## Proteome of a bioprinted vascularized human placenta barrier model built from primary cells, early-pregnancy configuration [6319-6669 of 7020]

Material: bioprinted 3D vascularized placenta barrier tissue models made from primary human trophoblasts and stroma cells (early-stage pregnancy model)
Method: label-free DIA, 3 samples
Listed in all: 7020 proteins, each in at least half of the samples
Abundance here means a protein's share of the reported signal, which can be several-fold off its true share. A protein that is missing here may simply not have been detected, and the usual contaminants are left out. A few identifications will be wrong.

gene name	protein id	name	share (ppm)	seen in
TAF6	P49848	Transcription initiation factor TFIID subunit 6	1.1	3/3
SNAPIN	O95295	SNARE-associated protein Snapin	1.1	3/3
CHAMP1	Q96JM3	Chromosome alignment-maintaining phosphoprotein 1	1.1	3/3
CLSTN3	Q9BQT9	Calsyntenin-3	1.1	3/3
MATN3	O15232	Matrilin-3	1.1	3/3
RNF25	Q96BH1	E3 ubiquitin-protein ligase RNF25	1.1	3/3
BBS1	Q8NFJ9	BBSome complex member BBS1	1.1	3/3
NEDD9	Q14511	Enhancer of filamentation 1	1.1	3/3
PKIG	Q9Y2B9	cAMP-dependent protein kinase inhibitor gamma	1.1	3/3
PIAS4	Q8N2W9	E3 SUMO-protein ligase PIAS4	1.1	3/3
FER	P16591	Tyrosine-protein kinase Fer	1.1	3/3
CARD6	Q9BX69	Caspase recruitment domain-containing protein 6	1.1	3/3
B3GALT6	Q96L58	Beta-1,3-galactosyltransferase 6	1.1	3/3
MOCS1	Q9NZB8	Molybdenum cofactor biosynthesis protein 1	1.1	2/3
GNA14	O95837	Guanine nucleotide-binding protein subunit alpha-14	1.1	2/3
ZDHHC6	Q9H6R6	Palmitoyltransferase ZDHHC6	1.1	3/3
PHLPP1	O60346	PH domain leucine-rich repeat-containing protein phosphatase 1	1.1	3/3
GRAMD1C	Q8IYS0	Protein Aster-C	1.1	3/3
ARG1	P05089	Arginase-1	1.1	2/3
RPAIN	Q86UA6	RPA-interacting protein	1.1	3/3
PYCARD	Q9ULZ3	Apoptosis-associated speck-like protein containing a CARD	1.1	3/3
WDR89	Q96FK6	WD repeat-containing protein 89	1.1	3/3
RAB3IP	Q96QF0	Rab-3A-interacting protein	1.1	3/3
TOM1L2	Q6ZVM7	TOM1-like protein 2	1.1	3/3
QSER1	Q2KHR3	Glutamine and serine-rich protein 1	1.1	2/3
RNASET2	O00584	Ribonuclease T2	1.1	3/3
DGKQ	P52824	Diacylglycerol kinase theta	1.1	3/3
ROR1	Q01973	Inactive tyrosine-protein kinase transmembrane receptor ROR1	1.1	3/3
ZNF512	Q96ME7	Zinc finger protein 512	1.1	3/3
CNTNAP3B	Q96NU0	Contactin-associated protein-like 3B	1.1	3/3
TMEM177	Q53S58	Transmembrane protein 177	1.1	3/3
NEK1	Q96PY6	Serine/threonine-protein kinase Nek1	1.1	3/3
TEX2	Q8IWB9	Testis-expressed protein 2	1.1	3/3
MAPKAP1	Q9BPZ7	Target of rapamycin complex 2 subunit MAPKAP1	1.1	3/3
ITM2C	Q9NQX7	Integral membrane protein 2C	1.1	3/3
MYO19	Q96H55	Unconventional myosin-XIX	1.1	3/3
TSR2	Q969E8	Pre-rRNA-processing protein TSR2 homolog	1.1	3/3
FAM111B	Q6SJ93	Serine protease FAM111B	1.1	3/3
NFKBIE	O00221	NF-kappa-B inhibitor epsilon	1.1	3/3
RHOJ	Q9H4E5	Rho-related GTP-binding protein RhoJ	1.1	3/3
PTGDS	P41222	Prostaglandin-H2 D-isomerase	1.1	3/3
MEN1	O00255	Menin	1.1	3/3
TRAPPC2B	P0DI82	Trafficking protein particle complex subunit 2B	1.1	3/3
TP53BP2	Q13625	Apoptosis-stimulating of p53 protein 2	1.1	3/3
A4GALT	Q9NPC4	Lactosylceramide 4-alpha-galactosyltransferase	1.1	3/3
MED25	Q71SY5	Mediator of RNA polymerase II transcription subunit 25	1.1	3/3
ITGB1BP1	O14713	Integrin beta-1-binding protein 1	1.1	2/3
LIMCH1	Q9UPQ0	LIM and calponin homology domains-containing protein 1	1.1	3/3
DIP2A	Q14689	Disco-interacting protein 2 homolog A	1.1	3/3
UTP3	Q9NQZ2	Something about silencing protein 10	1.1	3/3
CBX1	P83916	Chromobox protein homolog 1	1.1	3/3
USP12	O75317	Ubiquitin carboxyl-terminal hydrolase 12	1.1	3/3
MED18	Q9BUE0	Mediator of RNA polymerase II transcription subunit 18	1.1	3/3
ALKBH4	Q9NXW9	Alpha-ketoglutarate-dependent dioxygenase alkB homolog 4	1.1	3/3
ENDOG	Q14249	Endonuclease G, mitochondrial	1.1	3/3
MOCOS	Q96EN8	Molybdenum cofactor sulfurase	1.1	3/3
TMEM126B	Q8IUX1	Complex I assembly factor TMEM126B, mitochondrial	1	3/3
MRPL49	Q13405	Large ribosomal subunit protein mL49	1	3/3
NOP53	Q9NZM5	Ribosome biogenesis protein NOP53	1	3/3
OSGEPL1	Q9H4B0	tRNA N6-adenosine threonylcarbamoyltransferase, mitochondrial	1	2/3
PEX19	P40855	Peroxisomal biogenesis factor 19	1	3/3
SLC25A32	Q9H2D1	Solute carrier family 25 member 32	1	3/3
SLC25A40	Q8TBP6	Mitochondrial glutathione transporter SLC25A40	1	3/3
PACC1	Q9H813	Proton-activated chloride channel	1	3/3
PLPP6	Q8IY26	Polyisoprenoid diphosphate/phosphate phosphohydrolase PLPP6	1	2/3
RASSF8	Q8NHQ8	Ras association domain-containing protein 8	1	3/3
THEMIS2	Q5TEJ8	Protein THEMIS2	1	3/3
C3orf38	Q5JPI3	Uncharacterized protein C3orf38	1	2/3
TMEM175	Q9BSA9	Endosomal/lysosomal proton channel TMEM175	1	3/3
CARNMT1	Q8N4J0	Carnosine N-methyltransferase	1	3/3
PHIP	Q8WWQ0	PH-interacting protein	1	3/3
RAP2A	P10114	Ras-related protein Rap-2a	1	3/3
KCTD17	Q8N5Z5	BTB/POZ domain-containing protein KCTD17	1	3/3
GABBR2	O75899	Gamma-aminobutyric acid type B receptor subunit 2	1	3/3
IRAK3	Q9Y616	Interleukin-1 receptor-associated kinase 3	1	2/3
HIC2	Q96JB3	Hypermethylated in cancer 2 protein	1	2/3
SNX19	Q92543	Sorting nexin-19	1	3/3
TWSG1	Q9GZX9	Twisted gastrulation protein homolog 1	1	2/3
PLK1	P53350	Serine/threonine-protein kinase PLK1	1	3/3
RAB3A	P20336	Ras-related protein Rab-3A	1	3/3
GRAMD2A	Q8IUY3	GRAM domain-containing protein 2A	1	3/3
SSH1	Q8WYL5	Protein phosphatase Slingshot homolog 1	1	2/3
ALAS1	P13196	5-aminolevulinate synthase, non-specific, mitochondrial	1	3/3
CNKSR1	Q969H4	Connector enhancer of kinase suppressor of ras 1	1	2/3
TEPSIN	Q96N21	AP-4 complex accessory subunit Tepsin	1	3/3
GRK6	P43250	G protein-coupled receptor kinase 6	1	3/3
NAB2	Q15742	NGFI-A-binding protein 2	1	3/3
BLTP3A	Q6BDS2	Bridge-like lipid transfer protein family member 3A	1	3/3
PLXNA3	P51805	Plexin-A3	1	2/3
DDX51	Q8N8A6	ATP-dependent RNA helicase DDX51	1	3/3
DOLK	Q9UPQ8	Dolichol kinase	1	2/3
RCCD1	A6NED2	RCC1 domain-containing protein 1	1	3/3
ARRB2	P32121	Beta-arrestin-2	1	3/3
NBEA	Q8NFP9	Neurobeachin	0.99	3/3
EFNB2	P52799	Ephrin-B2	0.99	2/3
SLC26A11	Q86WA9	Sodium-independent sulfate anion transporter	0.99	3/3
STYX	Q8WUJ0	Serine/threonine/tyrosine-interacting protein	0.98	2/3
CASP2	P42575	Caspase-2	0.98	3/3
FAM219A	Q8IW50	Protein FAM219A	0.98	3/3
KRIT1	O00522	Krev interaction trapped protein 1	0.97	3/3
UBQLN2	Q9UHD9	Ubiquilin-2	0.97	3/3
MSRA	Q9UJ68	Mitochondrial peptide methionine sulfoxide reductase	0.97	2/3
DEPDC5	O75140	GATOR1 complex protein DEPDC5	0.97	2/3
PLEKHA3	Q9HB20	Pleckstrin homology domain-containing family A member 3	0.97	3/3
UBE2B	P63146	Ubiquitin-conjugating enzyme E2 B	0.96	2/3
PLEK2	Q9NYT0	Pleckstrin-2	0.96	3/3
EP300	Q09472	Histone acetyltransferase p300	0.96	3/3
KIFC1	Q9BW19	Kinesin-like protein KIFC1	0.96	3/3
PATJ	Q8NI35	InaD-like protein	0.96	2/3
USP38	Q8NB14	Ubiquitin carboxyl-terminal hydrolase 38	0.96	3/3
ZMYM3	Q14202	Zinc finger MYM-type protein 3	0.96	3/3
INO80	Q9ULG1	Chromatin-remodeling ATPase INO80	0.95	3/3
PSCA	O43653	Prostate stem cell antigen	0.95	3/3
CCDC9	Q9Y3X0	Coiled-coil domain-containing protein 9	0.95	3/3
ELF1	P32519	ETS-related transcription factor Elf-1	0.95	3/3
INPP4B	O15327	Inositol polyphosphate 4-phosphatase type II	0.95	3/3
SUZ12	Q15022	Polycomb protein SUZ12	0.94	3/3
EGFL7	Q9UHF1	Epidermal growth factor-like protein 7	0.94	2/3
SGMS1	Q86VZ5	Phosphatidylcholine:ceramide cholinephosphotransferase 1	0.93	3/3
WASF1	Q92558	Actin-binding protein WASF1	0.93	3/3
ECHDC3	Q96DC8	Enoyl-CoA hydratase domain-containing protein 3, mitochondrial	0.93	3/3
CXCL1	P09341	Growth-regulated alpha protein	0.93	3/3
ATL1	Q8WXF7	Atlastin-1	0.93	3/3
EPHA4	P54764	Ephrin type-A receptor 4	0.93	3/3
TBC1D22B	Q9NU19	TBC1 domain family member 22B	0.93	3/3
LRRC58	Q96CX6	Leucine-rich repeat-containing protein 58	0.92	2/3
DENND2A	Q9ULE3	DENN domain-containing protein 2A	0.92	2/3
SLC35F2	Q8IXU6	Solute carrier family 35 member F2	0.92	2/3
CASKIN2	Q8WXE0	Caskin-2	0.92	2/3
ELP4	Q96EB1	Elongator complex protein 4	0.92	3/3
DUSP22	Q9NRW4	Dual specificity protein phosphatase 22	0.92	3/3
ARHGEF15	O94989	Rho guanine nucleotide exchange factor 15	0.92	3/3
NEK4	P51957	Serine/threonine-protein kinase Nek4	0.92	2/3
MAGI1	Q96QZ7	Membrane-associated guanylate kinase, WW and PDZ domain-containing protein 1	0.92	3/3
CUX1	Q13948	Protein CASP	0.91	3/3
TMEM67	Q5HYA8	Meckelin	0.91	2/3
MUL1	Q969V5	Mitochondrial ubiquitin ligase activator of NFKB 1	0.91	3/3
ARL10	Q8N8L6	ADP-ribosylation factor-like protein 10	0.91	3/3
HERC5	Q9UII4	E3 ISG15--protein ligase HERC5	0.91	2/3
RWDD4	Q6NW29	RWD domain-containing protein 4	0.91	2/3
VASN	Q6EMK4	Vasorin	0.91	2/3
KPTN	Q9Y664	KICSTOR complex protein kaptin	0.91	2/3
CPS1	P31327	Carbamoyl-phosphate synthase [ammonia], mitochondrial	0.91	3/3
SLC15A4	Q8N697	Solute carrier family 15 member 4	0.9	3/3
MICAL3	Q7RTP6	[F-actin]-monooxygenase MICAL3	0.9	3/3
PIN4	Q9Y237	Peptidyl-prolyl cis-trans isomerase NIMA-interacting 4	0.9	2/3
TGFB2	P61812	Transforming growth factor beta-2 proprotein	0.9	3/3
MRPL30	Q8TCC3	Large ribosomal subunit protein uL30m	0.89	3/3
RBL2	Q08999	Retinoblastoma-like protein 2	0.89	3/3
ZFP91	Q96JP5	E3 ubiquitin-protein ligase ZFP91	0.89	3/3
CYTH1	Q15438	Cytohesin-1	0.89	3/3
NUDT16L1	Q9BRJ7	Tudor-interacting repair regulator protein	0.89	3/3
PAK6	Q9NQU5	Serine/threonine-protein kinase PAK 6	0.89	2/3
ZC3H14	Q6PJT7	Zinc finger CCCH domain-containing protein 14	0.89	3/3
DAXX	Q9UER7	Death domain-associated protein 6	0.89	2/3
PAN2	Q504Q3	PAN2-PAN3 deadenylation complex catalytic subunit PAN2	0.89	3/3
H1-2	P16403	Histone H1.2	0.89	3/3
TLE1	Q04724	Transducin-like enhancer protein 1	0.88	2/3
MED27	Q6P2C8	Mediator of RNA polymerase II transcription subunit 27	0.88	3/3
INA	Q16352	Alpha-internexin	0.88	3/3
DHRS2	Q13268	Dehydrogenase/reductase SDR family member 2, mitochondrial	0.88	2/3
EAPP	Q56P03	E2F-associated phosphoprotein	0.88	2/3
SUDS3	Q9H7L9	Sin3 histone deacetylase corepressor complex component SDS3	0.88	3/3
SON	P18583	Protein SON	0.88	3/3
TNS2	Q63HR2	Tensin-2	0.87	3/3
ZEB1	P37275	Zinc finger E-box-binding homeobox 1	0.87	3/3
NUDT12	Q9BQG2	NAD-capped RNA hydrolase NUDT12	0.87	3/3
OMA1	Q96E52	Metalloendopeptidase OMA1, mitochondrial	0.87	3/3
NDRG2	Q9UN36	Protein NDRG2	0.87	2/3
CEP131	Q9UPN4	Centrosomal protein of 131 kDa	0.86	3/3
PARP10	Q53GL7	Protein mono-ADP-ribosyltransferase PARP10	0.86	3/3
NUDT18	Q6ZVK8	8-oxo-dGDP phosphatase NUDT18	0.86	3/3
CDK5RAP1	Q96SZ6	Mitochondrial tRNA methylthiotransferase CDK5RAP1	0.85	3/3
CNOT8	Q9UFF9	CCR4-NOT transcription complex subunit 8	0.85	2/3
PPP1R37	O75864	Protein phosphatase 1 regulatory subunit 37	0.85	3/3
PHACTR2	O75167	Phosphatase and actin regulator 2	0.85	3/3
ABRAXAS1	Q6UWZ7	BRCA1-A complex subunit Abraxas 1	0.85	2/3
HSPB6	O14558	Heat shock protein beta-6	0.85	3/3
PTPRK	Q15262	Receptor-type tyrosine-protein phosphatase kappa	0.85	3/3
ABHD17B	Q5VST6	Alpha/beta hydrolase domain-containing protein 17B	0.84	3/3
NOL3	O60936	Nucleolar protein 3	0.84	3/3
POLR1D	P0DPB6	DNA-directed RNA polymerases I and III subunit RPAC2	0.84	3/3
SYTL1	Q8IYJ3	Synaptotagmin-like protein 1	0.84	2/3
PYROXD2	Q8N2H3	Pyridine nucleotide-disulfide oxidoreductase domain-containing protein 2	0.84	3/3
USP13	Q92995	Ubiquitin carboxyl-terminal hydrolase 13	0.84	2/3
RIOX1	Q9H6W3	Ribosomal oxygenase 1	0.84	3/3
MEF2D	Q14814	Myocyte-specific enhancer factor 2D	0.83	3/3
REEP1	Q9H902	Receptor expression-enhancing protein 1	0.83	3/3
AP1S3	Q96PC3	AP-1 complex subunit sigma-3	0.83	2/3
KGD4	P82909	Alpha-ketoglutarate dehydrogenase component 4	0.83	2/3
SLC25A36	Q96CQ1	Solute carrier family 25 member 36	0.83	3/3
PGAP6	Q9HCN3	Post-GPI attachment to proteins factor 6	0.83	3/3
MDK	P21741	Midkine	0.83	3/3
VASH1	Q7L8A9	Tubulinyl-Tyr carboxypeptidase 1	0.82	3/3
CAMKK2	Q96RR4	Calcium/calmodulin-dependent protein kinase kinase 2	0.82	3/3
TRAFD1	O14545	TRAF-type zinc finger domain-containing protein 1	0.82	3/3
RAB6B	Q9NRW1	Ras-related protein Rab-6B	0.82	3/3
SMDT1	Q9H4I9	Essential MCU regulator, mitochondrial	0.82	3/3
MRPL33	O75394	Large ribosomal subunit protein bL33m	0.81	3/3
GGNBP2	Q9H3C7	Gametogenetin-binding protein 2	0.81	3/3
SLC25A44	Q96H78	Solute carrier family 25 member 44	0.81	2/3
MCTP2	Q6DN12	Multiple C2 and transmembrane domain-containing protein 2	0.81	3/3
TOX2	Q96NM4	TOX high mobility group box family member 2	0.81	2/3
CEP44	Q9C0F1	Centrosomal protein of 44 kDa	0.81	3/3
FILIP1L	Q4L180	Filamin A-interacting protein 1-like	0.81	3/3
RIT1	Q92963	GTP-binding protein Rit1	0.81	3/3
GJA5	P36382	Gap junction alpha-5 protein	0.8	3/3
PRIM2	P49643	DNA primase large subunit	0.8	2/3
POMT2	Q9UKY4	Protein O-mannosyl-transferase 2	0.8	2/3
TNFSF10	P50591	Tumor necrosis factor ligand superfamily member 10	0.8	2/3
SPIRE1	Q08AE8	Protein spire homolog 1	0.8	3/3
PPTC7	Q8NI37	Protein phosphatase PTC7 homolog	0.8	3/3
TSC22D3	Q99576	TSC22 domain family protein 3	0.8	3/3
L1CAM	P32004	Neural cell adhesion molecule L1	0.8	2/3
TIMM17A	Q99595	Mitochondrial import inner membrane translocase subunit Tim17-A	0.8	2/3
CDAN1	Q8IWY9	Codanin-1	0.79	2/3
ERG	P11308	Transcriptional regulator ERG	0.79	3/3
COQ8B	Q96D53	Atypical kinase COQ8B, mitochondrial	0.79	2/3
TTI2	Q6NXR4	TELO2-interacting protein 2	0.79	2/3
NRG1	Q02297	Pro-neuregulin-1, membrane-bound isoform	0.78	3/3
CERS6	Q6ZMG9	Ceramide synthase 6	0.78	2/3
MGRN1	O60291	E3 ubiquitin-protein ligase MGRN1	0.78	2/3
ADIPOR1	Q96A54	Adiponectin receptor protein 1	0.78	3/3
ANO8	Q9HCE9	Anoctamin-8	0.78	3/3
SLC23A2	Q9UGH3	Solute carrier family 23 member 2	0.78	3/3
RNF167	Q9H6Y7	E3 ubiquitin-protein ligase RNF167	0.78	3/3
DDX43	Q9NXZ2	Probable ATP-dependent RNA helicase DDX43	0.78	3/3
IFI44	Q8TCB0	Interferon-induced protein 44	0.78	3/3
ESRRA	P11474	Steroid hormone receptor ERR1	0.78	3/3
APOBEC3C	Q9NRW3	DNA dC->dU-editing enzyme APOBEC-3C	0.77	3/3
PRR5L	Q6MZQ0	Proline-rich protein 5-like	0.77	3/3
PCDHGA11	Q9Y5H2	Protocadherin gamma-A11	0.77	3/3
DENND4A	Q7Z401	C-myc promoter-binding protein	0.77	3/3
ZDHHC17	Q8IUH5	Palmitoyltransferase ZDHHC17	0.77	2/3
ABI3BP	Q7Z7G0	Target of Nesh-SH3	0.77	3/3
WBP2	Q969T9	WW domain-binding protein 2	0.76	3/3
MT-ATP8	P03928	ATP synthase F(0) complex subunit 8	0.76	3/3
KDM5B	Q9UGL1	Lysine-specific demethylase 5B	0.76	3/3
ZFC3H1	O60293	Zinc finger C3H1 domain-containing protein	0.76	2/3
PGAP1	Q75T13	GPI inositol-deacylase	0.75	2/3
SH2B1	Q9NRF2	SH2B adapter protein 1	0.75	3/3
MITD1	Q8WV92	MIT domain-containing protein 1	0.75	3/3
IRF9	Q00978	Interferon regulatory factor 9	0.75	3/3
CCR1	P32246	C-C chemokine receptor type 1	0.75	3/3
TASOR	Q9UK61	Protein TASOR	0.75	3/3
RNF5	Q99942	E3 ubiquitin-protein ligase RNF5	0.75	2/3
SMC6	Q96SB8	Structural maintenance of chromosomes protein 6	0.75	2/3
GDAP1	Q8TB36	Ganglioside-induced differentiation-associated protein 1	0.75	3/3
TOR3A	Q9H497	Torsin-3A	0.74	2/3
TIMM10	P62072	Mitochondrial import inner membrane translocase subunit Tim10	0.74	3/3
BIN1	O00499	Myc box-dependent-interacting protein 1	0.74	3/3
EVA1B	Q9NVM1	Protein eva-1 homolog B	0.74	2/3
AGO1	Q9UL18	Protein argonaute-1	0.74	3/3
CFAP410	O43822	Cilia- and flagella-associated protein 410	0.74	3/3
C2orf69	Q8N8R5	Mitochondrial protein C2orf69	0.74	3/3
SH2D3A	Q9BRG2	SH2 domain-containing protein 3A	0.74	3/3
CHST3	Q7LGC8	Carbohydrate sulfotransferase 3	0.73	3/3
DIP2C	Q9Y2E4	Disco-interacting protein 2 homolog C	0.73	3/3
ATP2B2	Q01814	Plasma membrane calcium-transporting ATPase 2	0.73	2/3
GLT8D2	Q9H1C3	Glycosyltransferase 8 domain-containing protein 2	0.73	2/3
PPFIBP2	Q8ND30	Liprin-beta-2	0.73	3/3
SLC46A1	Q96NT5	Proton-coupled folate transporter	0.73	2/3
NCCRP1	Q6ZVX7	F-box only protein 50	0.73	3/3
MAU2	Q9Y6X3	MAU2 chromatid cohesion factor homolog	0.73	2/3
CDH3	P22223	Cadherin-3	0.73	2/3
MST1R	Q04912	Macrophage-stimulating protein receptor	0.73	3/3
BLZF1	Q9H2G9	Golgin-45	0.73	3/3
SLC49A4	Q96SL1	Solute carrier family 49 member 4	0.72	3/3
KNOP1	Q1ED39	Lysine-rich nucleolar protein 1	0.72	3/3
GALNT12	Q8IXK2	Polypeptide N-acetylgalactosaminyltransferase 12	0.72	2/3
RPL36A	P83881	Large ribosomal subunit protein eL42	0.72	3/3
TRPT1	Q86TN4	tRNA 2'-phosphotransferase 1	0.72	3/3
SLC25A51	Q9H1U9	Mitochondrial nicotinamide adenine dinucleotide transporter SLC25A51	0.72	2/3
LIX1L	Q8IVB5	LIX1-like protein	0.72	2/3
USP33	Q8TEY7	Ubiquitin carboxyl-terminal hydrolase 33	0.72	2/3
SLC25A30	Q5SVS4	Kidney mitochondrial carrier protein 1	0.72	3/3
RIC8B	Q9NVN3	Chaperone Ric-8B	0.71	2/3
ROGDI	Q9GZN7	Protein rogdi homolog	0.71	3/3
EHMT1	Q9H9B1	Histone-lysine N-methyltransferase EHMT1	0.71	3/3
SETD1A	O15047	Histone-lysine N-methyltransferase SETD1A	0.71	3/3
PPP1R2	P41236	Protein phosphatase inhibitor 2	0.71	3/3
ELAPOR1	Q6UXG2	Endosome/lysosome-associated apoptosis and autophagy regulator 1	0.71	3/3
COL16A1	Q07092	Collagen alpha-1(XVI) chain	0.71	3/3
ZCCHC17	Q9NP64	Zinc finger CCHC domain-containing protein 17	0.71	3/3
DVL1	O14640	Segment polarity protein dishevelled homolog DVL-1	0.71	3/3
DNA2	P51530	DNA replication ATP-dependent helicase/nuclease DNA2	0.71	2/3
SRCAP	Q6ZRS2	Helicase SRCAP	0.71	2/3
FLI1	Q01543	Friend leukemia integration 1 transcription factor	0.7	3/3
CGGBP1	Q9UFW8	CGG triplet repeat-binding protein 1	0.7	3/3
POLB	P06746	DNA polymerase beta	0.7	2/3
DNAH17	Q9UFH2	Dynein axonemal heavy chain 17	0.7	2/3
HCFC2	Q9Y5Z7	Host cell factor 2	0.7	2/3
COQ3	Q9NZJ6	Ubiquinone biosynthesis O-methyltransferase, mitochondrial	0.7	3/3
UBTD1	Q9HAC8	Ubiquitin domain-containing protein 1	0.69	3/3
GABPB1	Q06547	GA-binding protein subunit beta-1	0.69	3/3
RASSF2	P50749	Ras association domain-containing protein 2	0.69	3/3
TRIT1	Q9H3H1	tRNA dimethylallyltransferase	0.69	2/3
NCOR2	Q9Y618	Nuclear receptor corepressor 2	0.69	3/3
NCOR1	O75376	Nuclear receptor corepressor 1	0.69	3/3
GSKIP	Q9P0R6	GSK3B-interacting protein	0.69	3/3
HPS5	Q9UPZ3	BLOC-2 complex member HPS5	0.69	2/3
ERCC6	Q03468	DNA excision repair protein ERCC-6	0.68	3/3
B4GALT5	O43286	Beta-1,4-galactosyltransferase 5	0.68	3/3
IRF2BP1	Q8IU81	Interferon regulatory factor 2-binding protein 1	0.68	3/3
TUFT1	Q9NNX1	Tuftelin	0.68	2/3
MMAB	Q96EY8	Corrinoid adenosyltransferase MMAB	0.68	2/3
TCTN3	Q6NUS6	Tectonic-3	0.68	2/3
PREX2	Q70Z35	Phosphatidylinositol 3,4,5-trisphosphate-dependent Rac exchanger 2 protein	0.68	3/3
PCDH18	Q9HCL0	Protocadherin-18	0.68	3/3
PLAAT3	P53816	Phospholipase A and acyltransferase 3	0.67	3/3
ZNF277	Q9NRM2	Zinc finger protein 277	0.67	3/3
ADAT3	Q96EY9	Probable inactive tRNA-specific adenosine deaminase-like protein 3	0.67	2/3
FIG4	Q92562	Polyphosphoinositide phosphatase	0.67	2/3
ZNF217	O75362	Zinc finger protein 217	0.67	2/3
ABHD17A	Q96GS6	Alpha/beta hydrolase domain-containing protein 17A	0.67	2/3
ZBTB1	Q9Y2K1	Zinc finger and BTB domain-containing protein 1	0.67	3/3
ZBTB21	Q9ULJ3	Zinc finger and BTB domain-containing protein 21	0.67	3/3
EVI2B	P34910	Protein EVI2B	0.66	3/3
TIMM8B	Q9Y5J9	Mitochondrial import inner membrane translocase subunit Tim8 B	0.66	3/3
MRPL53	Q96EL3	Large ribosomal subunit protein mL53	0.66	3/3
ABCC10	Q5T3U5	ATP-binding cassette sub-family C member 10	0.66	3/3
SGSH	P51688	N-sulphoglucosamine sulphohydrolase	0.66	2/3
ATP6V1F	Q16864	V-type proton ATPase subunit F	0.66	2/3
STARD7	Q9NQZ5	StAR-related lipid transfer protein 7, mitochondrial	0.66	3/3
TTF2	Q9UNY4	Transcription termination factor 2	0.66	3/3
TRAF3	Q13114	TNF receptor-associated factor 3	0.65	3/3
IGFBP4	P22692	Insulin-like growth factor-binding protein 4	0.65	2/3
PMS2	P54278	Mismatch repair endonuclease PMS2	0.65	3/3
SCAF1	Q9H7N4	Splicing factor, arginine/serine-rich 19	0.65	2/3
RIN3	Q8TB24	Ras and Rab interactor 3	0.64	3/3
WWTR1	Q9GZV5	WW domain-containing transcription regulator protein 1	0.64	2/3
HYPK	Q9NX55	Huntingtin-interacting protein K	0.64	2/3
HSP90AB2P	Q58FF8	Putative heat shock protein HSP 90-beta 2	0.63	2/3
NELL2	Q99435	Protein kinase C-binding protein NELL2	0.63	3/3
UBE2R2	Q712K3	Ubiquitin-conjugating enzyme E2 R2	0.63	2/3
SLC5A3	P53794	Sodium/myo-inositol cotransporter	0.62	2/3
HPDL	Q96IR7	4-hydroxyphenylpyruvate dioxygenase-like protein	0.62	3/3
VAMP4	O75379	Vesicle-associated membrane protein 4	0.62	3/3
ZNF512B	Q96KM6	Zinc finger protein 512B	0.62	3/3
PITPNM2	Q9BZ72	Membrane-associated phosphatidylinositol transfer protein 2	0.62	3/3
MRPL35	Q9NZE8	Large ribosomal subunit protein bL35m	0.62	2/3
SIRT1	Q96EB6	NAD-dependent protein deacetylase sirtuin-1	0.62	3/3
SUGP2	Q8IX01	SURP and G-patch domain-containing protein 2	0.61	3/3
TMCC1	O94876	Transmembrane and coiled-coil domains protein 1	0.61	2/3
POLR2D	O15514	DNA-directed RNA polymerase II subunit RPB4	0.6	3/3
TMEM88	Q6PEY1	Transmembrane protein 88	0.6	3/3
C9orf72	Q96LT7	Guanine nucleotide exchange factor C9orf72	0.6	2/3
L3MBTL3	Q96JM7	Lethal(3)malignant brain tumor-like protein 3	0.6	3/3
NUDT11	Q96G61	Diphosphoinositol polyphosphate phosphohydrolase 3-beta	0.6	3/3
CALCOCO2	Q13137	Calcium-binding and coiled-coil domain-containing protein 2	0.6	2/3
ING1	Q9UK53	Inhibitor of growth protein 1	0.59	2/3